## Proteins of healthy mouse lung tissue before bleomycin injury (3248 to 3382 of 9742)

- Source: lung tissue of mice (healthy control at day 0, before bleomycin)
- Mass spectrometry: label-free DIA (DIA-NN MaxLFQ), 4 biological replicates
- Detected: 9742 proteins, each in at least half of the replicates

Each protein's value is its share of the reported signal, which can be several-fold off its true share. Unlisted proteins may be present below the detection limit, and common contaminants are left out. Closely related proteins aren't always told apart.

{"Gene": "Ik", "Protein id": "Q9Z1M8", "Description": "Protein Red", "Abundance (ppm)": 31}
{"Gene": "Mapkapk2", "Protein id": "P49138", "Description": "MAP kinase-activated protein kinase 2", "Abundance (ppm)": 31}
{"Gene": "Aaas", "Protein id": "P58742", "Description": "Aladin", "Abundance (ppm)": 31}
{"Gene": "Uck1", "Protein id": "P52623", "Description": "Uridine-cytidine kinase 1", "Abundance (ppm)": 31}
{"Gene": "Thoc2", "Protein id": "B1AZI6", "Description": "THO complex subunit 2", "Abundance (ppm)": 31}
{"Gene": "Dnah11", "Protein id": "E9Q7N9", "Description": "Dynein, axonemal, heavy chain 11", "Abundance (ppm)": 31}
{"Gene": "Rasal2", "Protein id": "D3YUS5", "Description": "RAS protein activator like 2", "Abundance (ppm)": 31}
{"Gene": "Alg9", "Protein id": "Q8VDI9", "Description": "Alpha-1,2-mannosyltransferase ALG9", "Abundance (ppm)": 31}
{"Gene": "H2-DMb1", "Protein id": "P35737", "Description": "Class II histocompatibility antigen, M beta 1 chain", "Abundance (ppm)": 31}
{"Gene": "Bcl7b", "Protein id": "Q921K9", "Description": "B-cell CLL/lymphoma 7 protein family member B", "Abundance (ppm)": 31}
{"Gene": "Trappc11", "Protein id": "B2RXC1", "Description": "Trafficking protein particle complex subunit 11", "Abundance (ppm)": 31}
{"Gene": "Nbeal2", "Protein id": "Q6ZQA0", "Description": "Neurobeachin-like protein 2", "Abundance (ppm)": 31}
{"Gene": "Ugt1a6b", "Protein id": "Q6XL46", "Description": "UDP-glucuronosyltransferase", "Abundance (ppm)": 31}
{"Gene": "Prkaa2", "Protein id": "Q8BRK8", "Description": "5'-AMP-activated protein kinase catalytic subunit alpha-2", "Abundance (ppm)": 31}
{"Gene": "Spty2d1", "Protein id": "Q68FG3", "Description": "Protein SPT2 homolog", "Abundance (ppm)": 31}
{"Gene": "Scpep1", "Protein id": "Q920A5", "Description": "Retinoid-inducible serine carboxypeptidase", "Abundance (ppm)": 31}
{"Gene": "Ythdf3", "Protein id": "Q8BYK6", "Description": "YTH domain-containing family protein 3", "Abundance (ppm)": 31}
{"Gene": "Mpc2", "Protein id": "Q9D023", "Description": "Mitochondrial pyruvate carrier 2", "Abundance (ppm)": 31}
{"Gene": "Uqcr10", "Protein id": "Q8R1I1", "Description": "Cytochrome b-c1 complex subunit 9", "Abundance (ppm)": 31}
{"Gene": "Gja1", "Protein id": "P23242", "Description": "Gap junction alpha-1 protein", "Abundance (ppm)": 31}
{"Gene": "Pnn", "Protein id": "O35691", "Description": "Pinin", "Abundance (ppm)": 31}
{"Gene": "Rac2", "Protein id": "Q05144", "Description": "Ras-related C3 botulinum toxin substrate 2", "Abundance (ppm)": 31}
{"Gene": "Grk2", "Protein id": "Q99MK8", "Description": "Beta-adrenergic receptor kinase 1", "Abundance (ppm)": 31}
{"Gene": "S100a13", "Protein id": "P97352", "Description": "Protein S100-A13", "Abundance (ppm)": 31}
{"Gene": "Gaa", "Protein id": "P70699", "Description": "Lysosomal alpha-glucosidase", "Abundance (ppm)": 31}
{"Gene": "Sephs2", "Protein id": "P97364", "Description": "Selenide, water dikinase 2", "Abundance (ppm)": 31}
{"Gene": "Polr2c", "Protein id": "P97760", "Description": "DNA-directed RNA polymerase II subunit RPB3", "Abundance (ppm)": 31}
{"Gene": "Cers5", "Protein id": "Q9D6K9", "Description": "Ceramide synthase 5", "Abundance (ppm)": 31}
{"Gene": "Fyco1", "Protein id": "Q8VDC1", "Description": "FYVE and coiled-coil domain-containing protein 1", "Abundance (ppm)": 31}
{"Gene": "Snx17", "Protein id": "Q8BVL3", "Description": "Sorting nexin-17", "Abundance (ppm)": 31}
{"Gene": "Lratd2", "Protein id": "D3YXJ5", "Description": "LRAT domain containing 1", "Abundance (ppm)": 31}
{"Gene": "Ctdspl", "Protein id": "P58465", "Description": "CTD small phosphatase-like protein", "Abundance (ppm)": 31}
{"Gene": "Itpr2", "Protein id": "Q9Z329", "Description": "Inositol 1,4,5-trisphosphate-gated calcium channel ITPR2", "Abundance (ppm)": 30}
{"Gene": "Fhip2a", "Protein id": "Q8CDM8", "Description": "FHF complex subunit HOOK interacting protein 2A", "Abundance (ppm)": 30}
{"Gene": "Cdk17", "Protein id": "Q8K0D0", "Description": "Cyclin-dependent kinase 17", "Abundance (ppm)": 30}
{"Gene": "Ocrl", "Protein id": "Q6NVF0", "Description": "Inositol polyphosphate 5-phosphatase OCRL", "Abundance (ppm)": 30}
{"Gene": "Sh3glb2", "Protein id": "Q8R3V5", "Description": "Endophilin-B2", "Abundance (ppm)": 30}
{"Gene": "Ankhd1", "Protein id": "E9PUR0", "Description": "Ankyrin repeat and KH domain containing 1", "Abundance (ppm)": 30}
{"Gene": "Gbf1", "Protein id": "Q6DFZ1", "Description": "Golgi-specific brefeldin A-resistance guanine nucleotide exchange factor 1", "Abundance (ppm)": 30}
{"Gene": "Arhgap45", "Protein id": "Q3TBD2", "Description": "Rho GTPase-activating protein 45", "Abundance (ppm)": 30}
{"Gene": "Pex19", "Protein id": "Q8VCI5", "Description": "Peroxisomal biogenesis factor 19", "Abundance (ppm)": 30}
{"Gene": "Bckdk", "Protein id": "O55028", "Description": "Branched-chain alpha-ketoacid dehydrogenase kinase", "Abundance (ppm)": 30}
{"Gene": "Sel1l", "Protein id": "Q9Z2G6", "Description": "Protein sel-1 homolog 1", "Abundance (ppm)": 30}
{"Gene": "Slc35e3", "Protein id": "Q6PGC7", "Description": "Solute carrier family 35 member E3", "Abundance (ppm)": 30}
{"Gene": "Chmp2a", "Protein id": "Q9DB34", "Description": "Charged multivesicular body protein 2a", "Abundance (ppm)": 30}
{"Gene": "Ginm1", "Protein id": "Q91WR6", "Description": "Glycoprotein integral membrane protein 1", "Abundance (ppm)": 30}
{"Gene": "Rcor3", "Protein id": "Q6PGA0", "Description": "REST corepressor 3", "Abundance (ppm)": 30}
{"Gene": "Gbp5", "Protein id": "Q8CFB4", "Description": "Guanylate-binding protein 5", "Abundance (ppm)": 30}
{"Gene": "Gimap8", "Protein id": "Q75N62", "Description": "GTPase IMAP family member 8", "Abundance (ppm)": 30}
{"Gene": "Spp1", "Protein id": "P10923", "Description": "Osteopontin", "Abundance (ppm)": 30}
{"Gene": "Uaca", "Protein id": "Q8CGB3", "Description": "Uveal autoantigen with coiled-coil domains and ankyrin repeats", "Abundance (ppm)": 30}
{"Gene": "Exosc8", "Protein id": "Q9D753", "Description": "Exosome complex component RRP43", "Abundance (ppm)": 30}
{"Gene": "Nfu1", "Protein id": "Q9QZ23", "Description": "NFU1 iron-sulfur cluster scaffold homolog, mitochondrial", "Abundance (ppm)": 30}
{"Gene": "Golga7", "Protein id": "Q91W53", "Description": "Golgin subfamily A member 7", "Abundance (ppm)": 30}
{"Gene": "Smndc1", "Protein id": "Q8BGT7", "Description": "Survival of motor neuron-related-splicing factor 30", "Abundance (ppm)": 30}
{"Gene": "Arfgap3", "Protein id": "Q9D8S3", "Description": "ADP-ribosylation factor GTPase-activating protein 3", "Abundance (ppm)": 30}
{"Gene": "Cobl", "Protein id": "Q5NBX1", "Description": "Protein cordon-bleu", "Abundance (ppm)": 30}
{"Gene": "Tmem201", "Protein id": "A2A8U2", "Description": "Transmembrane protein 201", "Abundance (ppm)": 30}
{"Gene": "Shc1", "Protein id": "P98083", "Description": "SHC-transforming protein 1", "Abundance (ppm)": 30}
{"Gene": "Rabggtb", "Protein id": "P53612", "Description": "Geranylgeranyl transferase type-2 subunit beta", "Abundance (ppm)": 30}
{"Gene": "Abr", "Protein id": "Q5SSL4", "Description": "Active breakpoint cluster region-related protein", "Abundance (ppm)": 30}
{"Gene": "Wdr37", "Protein id": "Q8CBE3", "Description": "WD repeat-containing protein 37", "Abundance (ppm)": 30}
{"Gene": "Cog1", "Protein id": "Q9Z160", "Description": "Conserved oligomeric Golgi complex subunit 1", "Abundance (ppm)": 30}
{"Gene": "Rsph4a", "Protein id": "Q8BYM7", "Description": "Radial spoke head protein 4 homolog A", "Abundance (ppm)": 30}
{"Gene": "Dus3l", "Protein id": "Q91XI1", "Description": "tRNA-dihydrouridine(47) synthase [NAD(P)(+)]-like", "Abundance (ppm)": 30}
{"Gene": "Yipf4", "Protein id": "Q8C407", "Description": "Protein YIPF4", "Abundance (ppm)": 30}
{"Gene": "Atp6v1d", "Protein id": "P57746", "Description": "V-type proton ATPase subunit D", "Abundance (ppm)": 30}
{"Gene": "Egflam", "Protein id": "Q4VBE4", "Description": "Pikachurin", "Abundance (ppm)": 30}
{"Gene": "Robo1", "Protein id": "O89026", "Description": "Roundabout homolog 1", "Abundance (ppm)": 30}
{"Gene": "Ppat", "Protein id": "Q8CIH9", "Description": "Amidophosphoribosyltransferase", "Abundance (ppm)": 30}
{"Gene": "Mmrn1", "Protein id": "B2RPV6", "Description": "Multimerin-1", "Abundance (ppm)": 30}
{"Gene": "Dynlrb1", "Protein id": "P62627", "Description": "Dynein light chain roadblock-type 1", "Abundance (ppm)": 30}
{"Gene": "Tom1l1", "Protein id": "Q923U0", "Description": "TOM1-like protein 1", "Abundance (ppm)": 30}
{"Gene": "Rtf1", "Protein id": "A2AQ19", "Description": "RNA polymerase-associated protein RTF1 homolog", "Abundance (ppm)": 30}
{"Gene": "Vps8", "Protein id": "Q0P5W1", "Description": "Vacuolar protein sorting-associated protein 8 homolog", "Abundance (ppm)": 30}
{"Gene": "Rhot2", "Protein id": "Q8JZN7", "Description": "Mitochondrial Rho GTPase 2", "Abundance (ppm)": 30}
{"Gene": "Usp4", "Protein id": "P35123", "Description": "Ubiquitin carboxyl-terminal hydrolase 4", "Abundance (ppm)": 30}
{"Gene": "Gtpbp4", "Protein id": "Q99ME9", "Description": "GTP-binding protein 4", "Abundance (ppm)": 30}
{"Gene": "Pdcd5", "Protein id": "P56812", "Description": "Programmed cell death protein 5", "Abundance (ppm)": 30}
{"Gene": "Ptges", "Protein id": "Q9JM51", "Description": "Prostaglandin E synthase", "Abundance (ppm)": 30}
{"Gene": "Bcl2l13", "Protein id": "P59017", "Description": "Bcl-2-like protein 13", "Abundance (ppm)": 30}
{"Gene": "Cwc22", "Protein id": "Q8C5N3", "Description": "Pre-mRNA-splicing factor CWC22 homolog", "Abundance (ppm)": 30}
{"Gene": "Apip", "Protein id": "Q9WVQ5", "Description": "Methylthioribulose-1-phosphate dehydratase", "Abundance (ppm)": 30}
{"Gene": "Taf6l", "Protein id": "Q8R2K4", "Description": "TAF6-like RNA polymerase II p300/CBP-associated factor-associated factor 65 kDa subunit 6L", "Abundance (ppm)": 30}
{"Gene": "Sh3bp4", "Protein id": "Q921I6", "Description": "SH3 domain-binding protein 4", "Abundance (ppm)": 30}
{"Gene": "Ndufs3", "Protein id": "Q9DCT2", "Description": "NADH dehydrogenase [ubiquinone] iron-sulfur protein 3, mitochondrial", "Abundance (ppm)": 30}
{"Gene": "Gusb", "Protein id": "P12265", "Description": "Beta-glucuronidase", "Abundance (ppm)": 30}
{"Gene": "Cul4a", "Protein id": "Q3TCH7", "Description": "Cullin-4A", "Abundance (ppm)": 30}
{"Gene": "Q91Z58", "Protein id": "Q91Z58", "Description": "Uncharacterized protein C6orf132 homolog", "Abundance (ppm)": 30}
{"Gene": "Heatr5b", "Protein id": "Q8C547", "Description": "HEAT repeat-containing protein 5B", "Abundance (ppm)": 30}
{"Gene": "Tapt1", "Protein id": "Q4VBD2", "Description": "Transmembrane anterior posterior transformation protein 1", "Abundance (ppm)": 30}
{"Gene": "Prss3b", "Protein id": "Q9CPN9", "Description": "RIKEN cDNA 2210010C04 gene", "Abundance (ppm)": 30}
{"Gene": "Gtf2f1", "Protein id": "Q3THK3", "Description": "General transcription factor IIF subunit 1", "Abundance (ppm)": 30}
{"Gene": "P2rx7", "Protein id": "Q9Z1M0", "Description": "P2X purinoceptor 7", "Abundance (ppm)": 30}
{"Gene": "Eps8l1", "Protein id": "Q8R5F8", "Description": "Epidermal growth factor receptor kinase substrate 8-like protein 1", "Abundance (ppm)": 30}
{"Gene": "Ca5b", "Protein id": "Q9QZA0", "Description": "Carbonic anhydrase 5B, mitochondrial", "Abundance (ppm)": 30}
{"Gene": "Kdr", "Protein id": "P35918", "Description": "Vascular endothelial growth factor receptor 2", "Abundance (ppm)": 30}
{"Gene": "Inppl1", "Protein id": "Q6P549", "Description": "Phosphatidylinositol 3,4,5-trisphosphate 5-phosphatase 2", "Abundance (ppm)": 30}
{"Gene": "Bcas3", "Protein id": "Q8CCN5", "Description": "BCAS3 microtubule associated cell migration factor", "Abundance (ppm)": 30}
{"Gene": "Map4k4", "Protein id": "P97820", "Description": "Mitogen-activated protein kinase kinase kinase kinase 4", "Abundance (ppm)": 30}
{"Gene": "Tbc1d8b", "Protein id": "A3KGB4", "Description": "TBC1 domain family member 8B", "Abundance (ppm)": 30}
{"Gene": "Ahctf1", "Protein id": "Q8CJF7", "Description": "Protein ELYS", "Abundance (ppm)": 30}
{"Gene": "Nasp", "Protein id": "Q99MD9", "Description": "Nuclear autoantigenic sperm protein", "Abundance (ppm)": 30}
{"Gene": "Usp10", "Protein id": "P52479", "Description": "Ubiquitin carboxyl-terminal hydrolase 10", "Abundance (ppm)": 30}
{"Gene": "Cd81", "Protein id": "P35762", "Description": "CD81 antigen", "Abundance (ppm)": 30}
{"Gene": "Gpc4", "Protein id": "P51655", "Description": "Glypican-4", "Abundance (ppm)": 30}
{"Gene": "Relch", "Protein id": "Q148V7", "Description": "RAB11-binding protein RELCH", "Abundance (ppm)": 30}
{"Gene": "Kif6", "Protein id": "E9PX57", "Description": "Kinesin-like protein", "Abundance (ppm)": 30}
{"Gene": "Vps4a", "Protein id": "Q8VEJ9", "Description": "Vacuolar protein sorting-associated protein 4A", "Abundance (ppm)": 30}
{"Gene": "Nectin2", "Protein id": "P32507", "Description": "Nectin-2", "Abundance (ppm)": 30}
{"Gene": "Ankrd40", "Protein id": "Q5SUE8", "Description": "Ankyrin repeat domain-containing protein 40", "Abundance (ppm)": 30}
{"Gene": "Cog7", "Protein id": "Q3UM29", "Description": "Conserved oligomeric Golgi complex subunit 7", "Abundance (ppm)": 30}
{"Gene": "Mlf2", "Protein id": "Q99KX1", "Description": "Myeloid leukemia factor 2", "Abundance (ppm)": 30}
{"Gene": "Stx11", "Protein id": "Q9D3G5", "Description": "Syntaxin-11", "Abundance (ppm)": 30}
{"Gene": "Spg21", "Protein id": "Q9CQC8", "Description": "Maspardin", "Abundance (ppm)": 29}
{"Gene": "Cdkn2c", "Protein id": "Q60772", "Description": "Cyclin-dependent kinase 4 inhibitor C", "Abundance (ppm)": 29}
{"Gene": "Lrrk2", "Protein id": "Q5S006", "Description": "Leucine-rich repeat serine/threonine-protein kinase 2", "Abundance (ppm)": 29}
{"Gene": "Polr2e", "Protein id": "Q80UW8", "Description": "DNA-directed RNA polymerases I, II, and III subunit RPABC1", "Abundance (ppm)": 29}
{"Gene": "Bckdha", "Protein id": "P50136", "Description": "2-oxoisovalerate dehydrogenase subunit alpha, mitochondrial", "Abundance (ppm)": 29}
{"Gene": "Dmxl1", "Protein id": "Q6PNC0", "Description": "DmX-like protein 1", "Abundance (ppm)": 29}
{"Gene": "Htt", "Protein id": "P42859", "Description": "Huntingtin", "Abundance (ppm)": 29}
{"Gene": "Arfgap2", "Protein id": "Q99K28", "Description": "ADP-ribosylation factor GTPase-activating protein 2", "Abundance (ppm)": 29}
{"Gene": "Klc4", "Protein id": "Q9DBS5", "Description": "Kinesin light chain 4", "Abundance (ppm)": 29}
{"Gene": "Nek7", "Protein id": "Q9ES74", "Description": "Serine/threonine-protein kinase Nek7", "Abundance (ppm)": 29}
{"Gene": "Jpt2", "Protein id": "Q6PGH2", "Description": "Jupiter microtubule associated homolog 2", "Abundance (ppm)": 29}
{"Gene": "Cwc15", "Protein id": "Q9JHS9", "Description": "Spliceosome-associated protein CWC15 homolog", "Abundance (ppm)": 29}
{"Gene": "Ppp1r9a", "Protein id": "H3BJD6", "Description": "Protein phosphatase 1, regulatory subunit 9A", "Abundance (ppm)": 29}
{"Gene": "Snf8", "Protein id": "Q9CZ28", "Description": "Vacuolar-sorting protein SNF8", "Abundance (ppm)": 29}
{"Gene": "Bad", "Protein id": "Q61337", "Description": "Bcl2-associated agonist of cell death", "Abundance (ppm)": 29}
{"Gene": "Prkcb", "Protein id": "P68404", "Description": "Protein kinase C beta type", "Abundance (ppm)": 29}
{"Gene": "Unc13d", "Protein id": "B2RUP2", "Description": "Protein unc-13 homolog D", "Abundance (ppm)": 29}
{"Gene": "Baiap2", "Protein id": "Q8BKX1", "Description": "BAR/IMD domain-containing adapter protein 2", "Abundance (ppm)": 29}
{"Gene": "Mrpl37", "Protein id": "Q921S7", "Description": "Large ribosomal subunit protein mL37", "Abundance (ppm)": 29}
{"Gene": "Lrguk", "Protein id": "Q9D5S7", "Description": "Leucine-rich repeat and guanylate kinase domain-containing protein", "Abundance (ppm)": 29}
{"Gene": "Macrod1", "Protein id": "Q922B1", "Description": "ADP-ribose glycohydrolase MACROD1", "Abundance (ppm)": 29}